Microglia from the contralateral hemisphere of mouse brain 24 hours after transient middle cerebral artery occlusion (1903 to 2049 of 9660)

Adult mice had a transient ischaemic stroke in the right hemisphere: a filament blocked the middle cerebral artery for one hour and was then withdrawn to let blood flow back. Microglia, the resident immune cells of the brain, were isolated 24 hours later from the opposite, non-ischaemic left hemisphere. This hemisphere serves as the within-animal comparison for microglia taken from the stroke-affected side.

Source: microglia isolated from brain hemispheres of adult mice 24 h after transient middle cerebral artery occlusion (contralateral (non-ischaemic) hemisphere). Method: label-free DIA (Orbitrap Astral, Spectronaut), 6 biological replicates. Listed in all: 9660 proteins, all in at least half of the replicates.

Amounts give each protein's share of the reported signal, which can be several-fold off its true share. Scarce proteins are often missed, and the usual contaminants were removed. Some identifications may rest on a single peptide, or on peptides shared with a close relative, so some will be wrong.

rank,gene_name,protein_id,abundance (ppm)
1903,Nfia,Q02780,67
1904,Ppih,Q9D868,67
1905,Stt3b,Q3TDQ1,67
1906,Brd4,Q9ESU6,67
1907,Prrc2c,Q3TLH4,67
1908,Bicral,Q8CHH5,67
1909,Supt4h1a/Supt4h1b,P63271,67
1910,Igf2r,Q07113,67
1911,Paf1,Q8K2T8,66
1912,Eif1a,Q60872,66
1913,Ncstn,P57716,66
1914,Dynlrb1,P62627,66
1915,Lpxn,Q99N69,66
1916,Emd,O08579,66
1917,Ubxn7,Q6P5G6,66
1918,Oxsm,Q9D404,66
1919,Mtch2,Q791V5,66
1920,Rps6ka5,Q8C050,66
1921,Bcl2l13,P59017,66
1922,Ankle2,Q6P1H6,66
1923,Zkscan3,Q91VW9,66
1924,Fcgr1,P26151,66
1925,Paip1,Q8VE62,66
1926,Cdc5l,Q6A068,66
1927,Adprs,Q8CG72,66
1928,Eif2b1,Q99LC8,66
1929,Plpbp,Q9Z2Y8,66
1930,Tubb6,Q922F4,66
1931,Rtn1,Q8K0T0,65
1932,Srm,Q64674,65
1933,H2-K1,P01901,65
1934,Tiprl,Q8BH58,65
1935,Fxr2,Q9WVR4,65
1936,Lypla2,Q9WTL7,65
1937,Oxsr1,Q6P9R2,65
1938,Vps26b,Q8C0E2,65
1939,Gar1,Q9CY66,65
1940,Hs1bp3,Q3TC93,65
1941,Sdf2,Q9DCT5,65
1942,Commd3,Q63829,65
1943,Paics,Q9DCL9,65
1944,Lactb2,Q99KR3,65
1945,Tstd3,Q9D0B5,65
1946,Rbx1,P62878,65
1947,Bud31,Q6PGH1,65
1948,Ilkap,Q8R0F6,65
1949,Slc38a3,Q9DCP2,65
1950,Ctnna1,P26231,65
1951,Vps11,Q91W86,65
1952,Pnpla7,A2AJ88,65
1953,Sgpl1,Q8R0X7,65
1954,Smap,Q9R0P4,65
1955,Abcc4,E9Q236,65
1956,Med29,Q9DB91,65
1957,Znf142,G5E869,65
1958,Sorl1,O88307,65
1959,Rbm12,Q8R4X3,65
1960,Synj2bp,Q9D6K5,65
1961,Wbp2,P97765,65
1962,Ncbp1,Q3UYV9,64
1963,Fam162a,Q9D6U8,64
1964,Syk,P48025,64
1965,Kdm3b,Q6ZPY7,64
1966,Polr2c,P97760,64
1967,Gpatch1,Q9DBM1,64
1968,Rbm22,Q8BHS3,64
1969,Samm50,Q8BGH2,64
1970,Ipo7,Q9EPL8,64
1971,Marcksl1,P28667,64
1972,Rps6,P62754,64
1973,Ace,P09470,64
1974,Eif4h,Q9WUK2,64
1975,Sin3a,Q60520,64
1976,Mtdh,Q80WJ7,64
1977,Fau,P62862,64
1978,Uchl1,Q9R0P9,64
1979,Htatsf1,Q8BGC0,64
1980,Selenbp1,P17563,64
1981,Ufm1,P61961,64
1982,Slain2,Q8CI08,64
1983,Prcp,Q7TMR0,64
1984,Tia1,P52912,64
1985,Itsn2,Q9Z0R6,64
1986,Pcdh12,O55134,64
1987,Niban2,Q8R1F1,64
1988,Hmgcs2,P54869,64
1989,Srgap1,Q91Z69,63
1990,Ak2,Q9WTP6,63
1991,Eci3,Q78JN3,63
1992,Ermp1,Q3UVK0,63
1993,Dync1li1,Q8R1Q8,63
1994,Chil4,Q91Z98,63
1995,Snx17,Q8BVL3,63
1996,Ccdc93,Q7TQK5,63
1997,Epsti1,Q8VDI1,63
1998,Timm9,Q9WV98,63
1999,Polr2d,Q9D7M8,63
2000,Sfxn1,Q99JR1,63
2001,Tprg1l,Q9DBS2,63
2002,Rnmt,Q9D0L8,63
2003,Eea1,Q8BL66,63
2004,Sncg,Q9Z0F7,63
2005,Sugt1,Q9CX34,63
2006,Rab28,Q99KL7,63
2007,Ube2j1,Q9JJZ4,63
2008,Nme3,Q9WV85,63
2009,Isoc1,Q91V64,63
2010,Sub1,P11031,63
2011,Golga4,Q91VW5,63
2012,Bcat2,O35855,63
2013,Ngrn,Q99KS2,63
2014,Tmem68,Q9D850,62
2015,Eif4b,Q8BGD9,62
2016,Tom1l2,Q5SRX1,62
2017,Ahcyl1,Q80SW1,62
2018,Rpl7l1,Q9D8M4,62
2019,Rcor3,Q6PGA0,62
2020,Asph,Q8BSY0,62
2021,Auh,Q9JLZ3,62
2022,Yars1,Q91WQ3,62
2023,Gabpa,Q00422,62
2024,Pin4,Q9CWW6,62
2025,Smpd1,Q04519,62
2026,Slc11a1,P41251,62
2027,Pfkp,Q9WUA3,62
2028,Kpna4,O35343,62
2029,Galns,Q571E4,62
2030,Thoc6,Q5U4D9,62
2031,Pcyox1,Q9CQF9,62
2032,Tomm34,Q9CYG7,62
2033,Glyr1,Q922P9,62
2034,Znf326,O88291,62
2035,Serpind1,P49182,62
2036,Sec61a2,Q9JLR1,62
2037,Ifi35,Q9D8C4,62
2038,Wdr48,Q8BH57,62
2039,Csnk1a1,Q8BK63,62
2040,Cdk5rap3,Q99LM2,62
2041,Rps5,P97461,62
2042,Padi2,Q08642,62
2043,Eps15,P42567,61
2044,Lrp1,Q91ZX7,61
2045,Agpat2,Q8K3K7,61
2046,Ppp1r9b,Q6R891,61
2047,Bfar,Q8R079,61
2048,Fabp5,Q05816,61
2049,Gpd1,P13707,61